**rps8e, 30S ribosomal protein S8e, Haloferax volcanii [HVO_2373]**

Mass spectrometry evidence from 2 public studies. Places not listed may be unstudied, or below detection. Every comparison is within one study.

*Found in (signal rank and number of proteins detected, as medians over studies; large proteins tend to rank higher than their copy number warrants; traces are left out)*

- cultured cells: rank 48 of 2200 (1 study)

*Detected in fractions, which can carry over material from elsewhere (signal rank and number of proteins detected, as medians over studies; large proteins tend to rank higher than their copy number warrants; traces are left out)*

- cultured cells, membranes: rank 27 of 2200 (1 study)
- cultured cells, soluble fraction: rank 71 of 2200 (1 study)